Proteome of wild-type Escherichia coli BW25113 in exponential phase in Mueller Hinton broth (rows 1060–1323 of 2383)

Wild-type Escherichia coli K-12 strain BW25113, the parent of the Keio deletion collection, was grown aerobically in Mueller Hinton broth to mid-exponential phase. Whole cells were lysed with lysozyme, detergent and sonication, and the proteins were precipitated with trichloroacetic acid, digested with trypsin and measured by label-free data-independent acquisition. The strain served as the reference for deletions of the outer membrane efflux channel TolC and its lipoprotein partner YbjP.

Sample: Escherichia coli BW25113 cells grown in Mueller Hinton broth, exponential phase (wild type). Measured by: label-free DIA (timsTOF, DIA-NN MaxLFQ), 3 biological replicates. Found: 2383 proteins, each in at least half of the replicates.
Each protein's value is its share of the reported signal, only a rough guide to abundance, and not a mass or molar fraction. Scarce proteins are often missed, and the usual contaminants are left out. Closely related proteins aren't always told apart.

aphA (Class B acid phosphatase): 74 ppm; ribD (Riboflavin biosynthesis protein RibD): 74 ppm; kdsC (3-deoxy-D-manno-octulosonate 8-phosphate phosphatase KdsC): 74 ppm; truB (tRNA pseudouridine synthase B): 74 ppm; rob (Right origin-binding protein): 74 ppm; sseA (3-mercaptopyruvate sulfurtransferase): 74 ppm; ybiV (Sugar phosphatase YbiV): 74 ppm; ydiJ (D-2-hydroxyglutarate dehydrogenase): 73 ppm; mfd (Transcription-repair-coupling factor): 72 ppm; folB (Dihydroneopterin aldolase): 72 ppm.
rfbX (Putative O-antigen transporter): 72 ppm; yebO (Uncharacterized protein YebO): 72 ppm; narJ (Nitrate reductase molybdenum cofactor assembly chaperone NarJ): 72 ppm; ybdG (Mechanosensing system component YbdG): 72 ppm; rsmI (Ribosomal RNA small subunit methyltransferase I): 72 ppm; nfsA (Oxygen-insensitive NADPH nitroreductase): 72 ppm; spy (Periplasmic chaperone Spy): 71 ppm; murC (UDP-N-acetylmuramate--L-alanine ligase): 71 ppm; priA (Replication restart protein PriA): 71 ppm; aroA (3-phosphoshikimate 1-carboxyvinyltransferase): 71 ppm.
dld (Quinone-dependent D-lactate dehydrogenase): 71 ppm; nagZ (Beta-hexosaminidase): 71 ppm; chrR (Quinone reductase): 71 ppm; ydhQ (Protein YdhQ): 70 ppm; tamB (Translocation and assembly module subunit TamB): 70 ppm; ilvD (Dihydroxy-acid dehydratase): 70 ppm; yheS (Probable ATP-binding protein YheS): 70 ppm; yeaE (Methylglyoxal reductase YeaE): 70 ppm, detected in 2 of 3; speG (Spermidine N(1)-acetyltransferase): 70 ppm; tyrR (HTH-type transcriptional regulatory protein TyrR): 70 ppm.
ratB (UPF0125 protein RatB): 70 ppm; ppsR (Phosphoenolpyruvate synthase regulatory protein): 70 ppm; mraY (Phospho-N-acetylmuramoyl-pentapeptide-transferase): 70 ppm; ampH (D-alanyl-D-alanine-carboxypeptidase/endopeptidase AmpH): 70 ppm; yidB (Uncharacterized protein YidB): 70 ppm; mtfA (Mlc titration factor A): 69 ppm; emrA (Multidrug export protein EmrA): 69 ppm; rnd (Ribonuclease D): 69 ppm; efeO (Iron uptake system component EfeO): 69 ppm; epd (D-erythrose-4-phosphate dehydrogenase): 69 ppm.
cheB (Protein-glutamate methylesterase/protein-glutamine glutaminase): 69 ppm; ybaK (Cys-tRNA(Pro)/Cys-tRNA(Cys) deacylase YbaK): 69 ppm; trmB (tRNA (guanine-N(7)-)-methyltransferase): 69 ppm; acnA (Aconitate hydratase A): 69 ppm; yhjJ (Protein YhjJ): 69 ppm; rstA (Transcriptional regulatory protein RstA): 68 ppm; fbaB (Fructose-bisphosphate aldolase class 1): 68 ppm; corA (Magnesium transport protein CorA): 68 ppm; ushA (Protein UshA): 68 ppm; exuR (Exu regulon transcriptional regulator): 68 ppm.
zipA (Cell division protein ZipA): 68 ppm; astC (Succinylornithine transaminase): 68 ppm; narG (Respiratory nitrate reductase 1 alpha chain): 68 ppm; yaeP (UPF0253 protein YaeP): 68 ppm; wzzE (ECA polysaccharide chain length modulation protein): 67 ppm; cfa (Cyclopropane-fatty-acyl-phospholipid synthase): 67 ppm; yaaA (DNA-binding and peroxide stress resistance protein YaaA): 67 ppm; yfcD (Uncharacterized Nudix hydrolase YfcD): 67 ppm; hemY (Protein HemY): 67 ppm; csdA (Cysteine desulfurase CsdA): 67 ppm.
purL (Phosphoribosylformylglycinamidine synthase): 66 ppm; proXp-y (Multifunctional Ser/Thr-tRNA deacylase ProXp-y): 66 ppm; hslJ (Heat shock protein HslJ): 66 ppm; fliK (Flagellar hook-length control protein): 66 ppm; bdcR (HTH-type transcriptional repressor BdcR): 66 ppm; murF (UDP-N-acetylmuramoyl-tripeptide--D-alanyl-D-alanine ligase): 65 ppm; yciI (Protein YciI): 65 ppm; tmk (Thymidylate kinase): 65 ppm; arcB (Aerobic respiration control sensor protein ArcB): 65 ppm; yajO (1-deoxyxylulose-5-phosphate synthase YajO): 65 ppm.
cra (Catabolite repressor/activator): 65 ppm; purN (Phosphoribosylglycinamide formyltransferase): 65 ppm; ratA (Ribosome association toxin RatA): 65 ppm; hemF (Oxygen-dependent coproporphyrinogen-III oxidase): 65 ppm; yciA (Acyl-CoA thioester hydrolase YciA): 65 ppm; rluF (Dual-specificity RNA pseudouridine synthase RluF): 65 ppm; rhlE (ATP-dependent RNA helicase RhlE): 64 ppm; yebF (Protein YebF): 64 ppm; ycbB (Probable L,D-transpeptidase YcbB): 64 ppm; gudP (Probable galactarate/D-glucarate transporter GudP): 64 ppm.
yadG (Uncharacterized ABC transporter ATP-binding protein YadG): 64 ppm; trmD (tRNA (guanine-N(1)-)-methyltransferase): 64 ppm; sra (Stationary-phase-induced ribosome-associated protein): 64 ppm; mlaE (Intermembrane phospholipid transport system permease protein MlaE): 64 ppm; recJ (Single-stranded-DNA-specific exonuclease RecJ): 64 ppm; tsaB (tRNA threonylcarbamoyladenosine biosynthesis protein TsaB): 64 ppm; msyB (Acidic protein MsyB): 64 ppm; livK (Leucine-specific-binding protein): 64 ppm; yihX (Alpha-D-glucose 1-phosphate phosphatase YihX): 64 ppm; cpdA (3',5'-cyclic adenosine monophosphate phosphodiesterase CpdA): 64 ppm.
hflD (High frequency lysogenization protein HflD): 64 ppm; allR (HTH-type transcriptional repressor AllR): 63 ppm; queF (NADPH-dependent 7-cyano-7-deazaguanine reductase): 63 ppm; fadH (2,4-dienoyl-CoA reductase [(2E)-enoyl-CoA-producing]): 63 ppm; yffS (Uncharacterized protein YffS): 63 ppm; usg (USG-1 protein): 63 ppm; nemA (N-ethylmaleimide reductase): 63 ppm; cnu (OriC-binding nucleoid-associated protein): 63 ppm; lexA (LexA repressor): 63 ppm; pyrH (Uridylate kinase): 63 ppm.
yibA (Protein YibA): 63 ppm; ibpB (Small heat shock protein IbpB): 63 ppm; yceF (7-methyl-GTP pyrophosphatase): 62 ppm; ptsP (Phosphoenolpyruvate-dependent phosphotransferase system): 62 ppm; lolB (Outer-membrane lipoprotein LolB): 62 ppm; araC (Arabinose operon regulatory protein): 62 ppm, detected in 2 of 3; hmp (Flavohemoprotein): 62 ppm; dnaB (Replicative DNA helicase DnaB): 62 ppm; moaD (Molybdopterin synthase sulfur carrier subunit): 62 ppm; ybhG (UPF0194 membrane protein YbhG): 62 ppm.
ftsE (Cell division ATP-binding protein FtsE): 62 ppm; dnaA (Chromosomal replication initiator protein DnaA): 62 ppm; rng (Ribonuclease G): 62 ppm; gntR (HTH-type transcriptional regulator GntR): 62 ppm; asmA (Protein AsmA): 62 ppm; nuoM (NADH-quinone oxidoreductase subunit M): 62 ppm; mrcB (Penicillin-binding protein 1B): 62 ppm; purD (Phosphoribosylamine--glycine ligase): 62 ppm; nrdR (Transcriptional repressor NrdR): 62 ppm; argG (Argininosuccinate synthase): 61 ppm.
kefC (Glutathione-regulated potassium-efflux system protein KefC): 61 ppm; wbbJ (Putative lipopolysaccharide biosynthesis O-acetyl transferase WbbJ): 61 ppm; cobS (Adenosylcobinamide-GDP ribazoletransferase): 61 ppm, detected in 2 of 3; slmA (Nucleoid occlusion factor SlmA): 61 ppm; allB (Allantoinase): 61 ppm; galT (Galactose-1-phosphate uridylyltransferase): 61 ppm; plsC (1-acyl-sn-glycerol-3-phosphate acyltransferase): 61 ppm; dcd (dCTP deaminase): 61 ppm; lpxH (UDP-2,3-diacylglucosamine hydrolase): 61 ppm; cysI (Sulfite reductase [NADPH] hemoprotein beta-component): 60 ppm.
pgsA (CDP-diacylglycerol--glycerol-3-phosphate 3-phosphatidyltransferase): 60 ppm; ampC (Beta-lactamase): 60 ppm; astE (Succinylglutamate desuccinylase): 60 ppm, detected in 2 of 3; yggS (Pyridoxal phosphate homeostasis protein): 60 ppm; yhiI (Uncharacterized protein YhiI): 60 ppm; coaA (Pantothenate kinase): 60 ppm; yciK (Uncharacterized oxidoreductase YciK): 60 ppm; mcrB (Type IV methyl-directed restriction enzyme EcoKMcrB subunit): 60 ppm; glgB (1,4-alpha-glucan branching enzyme GlgB): 60 ppm; gmhB (D-glycero-beta-D-manno-heptose-1,7-bisphosphate 7-phosphatase): 59 ppm.
dauA (C4-dicarboxylic acid transporter DauA): 59 ppm; osmE (Osmotically-inducible putative lipoprotein OsmE): 59 ppm; rpoE (ECF RNA polymerase sigma-E factor): 59 ppm; moaE (Molybdopterin synthase catalytic subunit): 59 ppm; yjeI (Uncharacterized protein YjeI): 59 ppm; yacC (Uncharacterized protein YacC): 59 ppm; yccJ (Uncharacterized protein YccJ): 59 ppm; amn (AMP nucleosidase): 59 ppm; bolA (DNA-binding transcriptional regulator BolA): 58 ppm; mukF (Chromosome partition protein MukF): 58 ppm.
metH (Methionine synthase): 58 ppm; ftsX (Cell division protein FtsX): 58 ppm; tsaD (tRNA N6-adenosine threonylcarbamoyltransferase): 58 ppm; fldB (Flavodoxin 2): 58 ppm; pncB (Nicotinate phosphoribosyltransferase): 58 ppm; ybiB (Uncharacterized protein YbiB): 58 ppm; ubiG (Ubiquinone biosynthesis O-methyltransferase): 58 ppm; tolA (Tol-Pal system protein TolA): 58 ppm; tas (Protein tas): 58 ppm; gabT (4-aminobutyrate aminotransferase GabT): 58 ppm.
lptG (Lipopolysaccharide export system permease protein LptG): 58 ppm; tatB (Sec-independent protein translocase protein TatB): 58 ppm; mdoB (Phosphoglycerol transferase I): 58 ppm; yciH (Uncharacterized protein YciH): 58 ppm; roxA (Ribosomal protein uL16 3-hydroxylase): 57 ppm; nanY (2,7-anhydro-N-acetylneuraminate hydratase): 57 ppm; hyaB (Hydrogenase-1 large chain): 57 ppm; exbD (Biopolymer transport protein ExbD): 57 ppm; dnaX (DNA polymerase III subunit tau): 57 ppm; dapF (Diaminopimelate epimerase): 57 ppm.
gltK (Glutamate/aspartate import permease protein GltK): 57 ppm; pstB (Phosphate import ATP-binding protein PstB): 57 ppm; gstA (Glutathione S-transferase GstA): 57 ppm; msrB (Peptide methionine sulfoxide reductase MsrB): 57 ppm; yeaC (Uncharacterized protein YeaC): 57 ppm; cdsA (Phosphatidate cytidylyltransferase): 57 ppm; tcyL (L-cystine transport system permease protein TcyL): 56 ppm; tusE (Sulfurtransferase TusE): 56 ppm; ycgL (Protein YcgL): 56 ppm; murQ (N-acetylmuramic acid 6-phosphate etherase): 55 ppm.
btuE (Thioredoxin/glutathione peroxidase BtuE): 55 ppm; uvrA (UvrABC system protein A): 55 ppm; ygfF (Uncharacterized oxidoreductase YgfF): 55 ppm; nlpD (Murein hydrolase activator NlpD): 55 ppm; yeeZ (Protein YeeZ): 54 ppm; nadC (Nicotinate-nucleotide pyrophosphorylase [carboxylating]): 54 ppm; wecE (dTDP-4-amino-4,6-dideoxygalactose transaminase): 54 ppm; eutC (Ethanolamine ammonia-lyase small subunit): 54 ppm; frsA (Esterase FrsA): 54 ppm; brnQ (Branched-chain amino acid permease BrnQ): 54 ppm.
purF (Amidophosphoribosyltransferase): 54 ppm; glpC (Anaerobic glycerol-3-phosphate dehydrogenase subunit C): 54 ppm; rna (Ribonuclease I): 53 ppm; yqeF (Probable acetyl-CoA acetyltransferase): 53 ppm; ybfF (Esterase YbfF): 53 ppm; mdtK (Multidrug resistance protein MdtK): 53 ppm; glcD (Glycolate oxidase subunit GlcD): 53 ppm; fecB (Fe(3+) dicitrate-binding periplasmic protein FecB): 53 ppm; lgt (Phosphatidylglycerol--prolipoprotein diacylglyceryl transferase): 53 ppm; relB (Antitoxin RelB): 53 ppm.
erfK (Probable L,D-transpeptidase ErfK/SrfK): 53 ppm; yecA (Uncharacterized protein YecA): 53 ppm; yebG (Uncharacterized protein YebG): 53 ppm; ugpQ (Glycerophosphodiester phosphodiesterase, cytoplasmic): 53 ppm; mntR (Transcriptional regulator MntR): 53 ppm; artP (Arginine transport ATP-binding protein ArtP): 52 ppm; pdxK (Pyridoxine/pyridoxal/pyridoxamine kinase): 52 ppm; nanC (N-acetylneuraminic acid outer membrane channel protein NanC): 52 ppm; tsuB (Putative sulfur carrier protein TsuB): 52 ppm; pstS (Phosphate-binding protein PstS): 52 ppm.
rlmB (23S rRNA (guanosine-2'-O-)-methyltransferase RlmB): 52 ppm; ycaC (Probable hydrolase YcaC): 52 ppm; rluD (Ribosomal large subunit pseudouridine synthase D): 52 ppm; rmuC (DNA recombination protein RmuC): 51 ppm; ispU (Ditrans,polycis-undecaprenyl-diphosphate synthase ((2E,6E)-farnesyl-diphosphate specific)): 51 ppm; ytfB (Cell division protein YtfB): 51 ppm; bepA (Beta-barrel assembly-enhancing protease): 51 ppm; rsxC (Ion-translocating oxidoreductase complex subunit C): 51 ppm; srlR (Glucitol operon repressor): 51 ppm; mnmE (tRNA modification GTPase MnmE): 51 ppm.
hisF (Imidazole glycerol phosphate synthase subunit HisF): 51 ppm; ydfZ (Putative selenoprotein YdfZ): 51 ppm; trkA (Trk system potassium uptake protein TrkA): 51 ppm; rlhA (23S rRNA 5-hydroxycytidine C2501 synthase): 51 ppm; ftsI (Peptidoglycan D,D-transpeptidase FtsI): 51 ppm; panZ (PanD regulatory factor): 50 ppm; cysD (Sulfate adenylyltransferase subunit 2): 50 ppm; serB (Phosphoserine phosphatase): 50 ppm; gabD (Succinate-semialdehyde dehydrogenase [NADP(+)] GabD): 50 ppm; tcyN (L-cystine transport system ATP-binding protein TcyN): 50 ppm.
kduD (2-dehydro-3-deoxy-D-gluconate 5-dehydrogenase): 50 ppm; yghU (Disulfide-bond oxidoreductase YghU): 50 ppm; malT (HTH-type transcriptional regulator MalT): 50 ppm; hisD (Histidinol dehydrogenase): 50 ppm; prmC (Release factor glutamine methyltransferase): 50 ppm; lpxT (Lipid A 1-diphosphate synthase): 50 ppm; gpr (L-glyceraldehyde 3-phosphate reductase): 50 ppm; dkgB (Methylglyoxal reductase DkgB): 50 ppm; gsk (Guanosine-inosine kinase): 50 ppm; yfcH (Epimerase family protein YfcH): 49 ppm.
tcdA (tRNA threonylcarbamoyladenosine dehydratase): 49 ppm; glgP (Glycogen phosphorylase): 49 ppm; recD (RecBCD enzyme subunit RecD): 49 ppm; waaU (Putative lipopolysaccharide heptosyltransferase 4): 49 ppm; gcvA (Glycine cleavage system transcriptional activator): 49 ppm; yahJ (Uncharacterized protein YahJ): 49 ppm; ppx (Exopolyphosphatase): 49 ppm; hsdS (Type I restriction enzyme EcoKI specificity subunit): 49 ppm; wecB (UDP-N-acetylglucosamine 2-epimerase): 49 ppm; dhaL (PEP-dependent dihydroxyacetone kinase, ADP-binding subunit DhaL): 49 ppm.
secE (Protein translocase subunit SecE): 49 ppm; fucO (Lactaldehyde reductase): 49 ppm; coaD (Phosphopantetheine adenylyltransferase): 49 ppm; kdsD (Arabinose 5-phosphate isomerase KdsD): 49 ppm; rsxG (Ion-translocating oxidoreductase complex subunit G): 48 ppm; yqgE (UPF0301 protein YqgE): 48 ppm; cueO (Multicopper oxidase CueO): 48 ppm; nudJ (Phosphatase NudJ): 48 ppm; yggN (Uncharacterized protein YggN): 48 ppm; yehS (Uncharacterized protein YehS): 48 ppm.
murI (Glutamate racemase): 48 ppm; rnt (Ribonuclease T): 48 ppm; uspE (Universal stress protein E): 48 ppm; cysQ (3'(2'),5'-bisphosphate nucleotidase CysQ): 48 ppm.